Arl15 (ADP-ribosylation factor-like protein 15) in Mus musculus [Q8BGR6]

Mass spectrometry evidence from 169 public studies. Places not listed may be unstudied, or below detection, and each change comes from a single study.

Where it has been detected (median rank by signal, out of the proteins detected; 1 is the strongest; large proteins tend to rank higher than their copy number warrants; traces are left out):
* fetal liver HSPCs	no. 1200 of 3300 (1 study)
* cortex	no. 2000 of 5400 (2 studies, 1500 to 2400)
* cortical astrocytes	no. 2200 of 6500 (1 study)
* dentate gyrus	no. 1900 of 4700 (1 study)
* hippocampus	no. 2200 of 5300 (23 studies, middle half 1900 to 2700)
* neural progenitor cells	no. 2500 of 6300 (1 study)
* brain endothelial cells	no. 2600 of 6400 (2 studies, 1600 to 3600)
* γδT17 cells	no. 2600 of 6100 (1 study)
* cerebral cortex	no. 2800 of 6600 (9 studies, middle half 2500 to 3100)
* hippocampal neurons	no. 2900 of 7300 (2 studies, 2700 to 3100)
* nucleus accumbens	no. 2500 of 5400 (1 study)
* frontal cortex	no. 2700 of 5400 (2 studies, 2600 to 2700)
* prefrontal cortex	no. 2900 of 6300 (2 studies, 2600 to 3200)
* Neuro-2a cells	no. 3100 of 7200 (2 studies, 2500 to 3700)
* pancreatic islets	no. 3400 of 8500 (2 studies, 3200 to 3600)
* corpus callosum	no. 2700 of 5100 (2 studies, 2600 to 2900)
* lung	no. 3100 of 6300 (13 studies, middle half 2300 to 3600)
* embryonic cerebral cortex	no. 3100 of 6200 (2 studies, 2600 to 3600)
* brain	no. 3000 of 6000 (26 studies, middle half 2600 to 3500)
* pluripotent stem cells	no. 3300 of 7000 (1 study)
* NSC-34 cells	no. 3200 of 6300 (1 study)
* cortico-hippocampal neurons	no. 2500 of 3800 (1 study)
* hypothalamus	no. 3500 of 7100 (3 studies, 3000 to 4000)
* primary neurons	no. 3900 of 9200 (1 study)
* cortical neurons	no. 3000 of 5500 (7 studies, 1800 to 5300)
* glomerulus	no. 3300 of 6200 (4 studies, 2300 to 4400)
* podocytes	no. 3600 of 7400 (1 study)
* liver sinusoidal endothelial cells	no. 3300 of 6500 (1 study)
* N9 microglia	no. 3300 of 6300 (1 study)
* subcutaneous white adipose tissue	no. 3600 of 7100 (2 studies, 3100 to 4100)
* peritoneal macrophages	no. 3500 of 6800 (1 study)
* cerebellum	no. 3500 of 6600 (5 studies, 2600 to 4000)
* striatum	no. 3300 of 5700 (7 studies, 1600 to 5400)
* glomeruli	no. 4300 of 9700 (1 study)
* IMG microglial cells	no. 3900 of 7700 (2 studies, 3600 to 4300)
* cortical neurons (Mus musculus with West Nile virus)	no. 3100 of 4800 (1 study)
* embryonic fibroblasts	no. 4000 of 7500 (6 studies, 2900 to 5200)
* mIMCD-3 cells	no. 3300 of 5100 (2 studies, 3200 to 3400)
* adipose tissue	no. 3800 of 6500 (1 study)
* retina	no. 3900 of 6800 (2 studies, 3700 to 4000)
* kidney glomerulus	no. 4500 of 8800 (1 study)
* tenocytes	no. 3800 of 6200 (1 study)
* gonadal white adipocytes	no. 4300 of 7600 (1 study)
* fibroblasts	no. 4400 of 7900 (1 study)
* pancreatic cancer organoids	no. 3600 of 5100 (1 study)
* microglia	no. 4400 of 7800 (2 studies, 3400 to 5400)
* liver	no. 4300 of 7100 (4 studies, 4100 to 5700)
* thalamus	no. 4800 of 8800 (1 study)
* embryonic stem cells	no. 4600 of 7200 (5 studies, 3400 to 4800)
* kidney tubules	no. 4400 of 6600 (1 study)
* BV-2 cells	no. 4900 of 8100 (1 study)
* spinal cord stem cell cultures	no. 4900 of 7700 (1 study)
* mast cells	no. 4500 of 6600 (1 study)
* skeletal muscle	no. 4900 of 7500 (2 studies, 4500 to 5300)
* posterior presomitic mesoderm	no. 5000 of 7800 (1 study)
* kidney	no. 5100 of 7900 (3 studies, 2700 to 5400)
* bone marrow-derived macrophages	no. 4900 of 7200 (2 studies, 4400 to 5300)
* CD4+ T cells	no. 4900 of 7100 (1 study)
* somites	no. 5300 of 7500 (1 study)
* anterior presomitic mesoderm	no. 5400 of 7800 (1 study)
* subcutaneous adipose tissue	no. 6000 of 8700 (1 study)
* visceral adipose tissue	no. 6000 of 8700 (1 study)

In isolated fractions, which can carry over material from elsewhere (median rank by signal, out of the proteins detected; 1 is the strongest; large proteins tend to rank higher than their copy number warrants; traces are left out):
* cortical neuron neurites, neurites	no. 690 of 4500 (1 study)
* brain microvessels, microvascular fragments	no. 1100 of 9100 (1 study)
* cortical neuron soma, soma	no. 1400 of 5800 (1 study)
* lung, nuclear extract	no. 2100 of 7400 (1 study)
* hippocampus, synaptosomes	no. 2300 of 8100 (1 study)

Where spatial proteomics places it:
* plasma membrane	E14TG2a cells

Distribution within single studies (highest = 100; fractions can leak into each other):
* lung 100, brain 74, subcutaneous white adipose tissue 40, gonadal adipose tissue 31, down to liver 15
* hippocampus 100, frontal cortex 87, olfactory bulb 72, septum 68, down to cerebellum 37

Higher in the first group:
* 46C mouse embryonic stem cells | 2i + LIF medium vs serum + LIF medium | 1.5-fold (n=2)
* hippocampus of adult mice | type 2 diabetes (DMSO vehicle) vs healthy control | 1.7-fold (n=4)
* liver of adult male CD2F1 mice | C26 tumour-bearing cachexia vs PBS control, both vehicle-treated | 1.6-fold (n=4)
* cultured primary mouse mast cells | IL-4 vs untreated | 2.1-fold (n=4)
* cultured primary mouse mast cells | IgE and IL-4 vs untreated | 2.8-fold (n=4)
* cultured primary mouse mast cells | IL-4 and IL-33 vs untreated | 2.9-fold (n=4)
* cultured primary mouse mast cells | IgE, IL-4 and IL-33 vs untreated | 2.3-fold (n=4)
* neocortex lysate of CD-1 mice | E15.5 vs E14 | 2-fold (n=3)

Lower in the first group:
* splenic follicular B cells from mice, sorted and activated in culture with anti-IgM and IL-4 for 24 h | Myc knockout vs control | quantified only in Control (n=3)
* mouse embryonic stem cells (E14TG2a) differentiated towards epiblast-like cells | 48 h of epiblast-like cell induction vs untreated | 2.9-fold (n=4)
* mouse embryonic stem cells (E14TG2a) differentiated towards epiblast-like cells | 72 h of epiblast-like cell induction vs untreated | 1.6-fold (n=4)
* epiblast-like cells differentiated for 48 h from mouse J1 embryonic stem cells vs naive mouse J1 embryonic stem cells cultured in 2i/LIF | epiblast-like cells (48 h differentiation) vs naive embryonic stem cells, both wild type | 1.9-fold (n=3)
* mouse EPP2 pancreatic cancer cells with doxycycline-induced Cas9 | 50 nM rapamycin (40 h) vs DMSO in Elp3 knockout cells | 1.7-fold (n=5)
* primary hepatocytes isolated from mouse liver, cultured | Lrrc58 siRNA B vs scramble siRNA | 1.4-fold (n=5)
* mouse kidney medullary (KM) cells | ethanol vs untreated, in wild-type cells | quantified only in WT untreated (n=3)
* CD11b-positive microglia isolated from cerebrum of mice | APP NL-G-F knock-in vs wild type, 12 months old | 1.7-fold (n=3)

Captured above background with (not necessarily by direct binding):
* streptavidin pull-downs of biotinylated proteins from cortex of adult mice with astrocyte-specific AAV expression | astrocyte TurboID pull-down vs tdTomato control pull-down, both PBS-injected | 6.6-fold (n=3)
* streptavidin pull-downs of biotinylated proteins from cortex of adult mice with astrocyte-specific AAV expression | astrocyte TurboID pull-down vs tdTomato control pull-down, both LPS-injected | 8.6-fold (n=3)
* streptavidin pull-downs from brainstem of adult mice | TH-Cre;Rosa26-TurboID biotinylated-protein pull-down vs wild-type without TurboID | quantified only in TurboID mice (n=3)
* acyl-biotin exchange pull-downs from immortalized mouse bone marrow-derived macrophages | hydroxylamine-treated vs no-hydroxylamine control, untreated cells | quantified only in untreated HA+ (n=3)
* acyl-biotin exchange pull-downs from immortalized mouse bone marrow-derived macrophages | hydroxylamine-treated vs no-hydroxylamine control, LPS-stimulated cells | quantified only in LPS HA+ (n=3)
* streptavidin pull-downs from plantar paw skin of adult mice fed biotin water | Advillin-Cre TurboID vs Cre-negative control, both given biotin water | 2.7-fold (n=9)

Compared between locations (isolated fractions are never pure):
* extracellular vesicles from mouse 4T1 breast cancer cells | MoVes vs small EVs | 4.3-fold lower (n=3)
* Mus musculus | brain capillary fraction vs whole brain lysate | 2.3-fold lower (n=4)
* Mus musculus | cerebellum vs frontal cortex | 2.3-fold lower (n=8)
* Mus musculus | dorsal spinal cord vs dorsal root ganglia | 1.8-fold higher (n=6)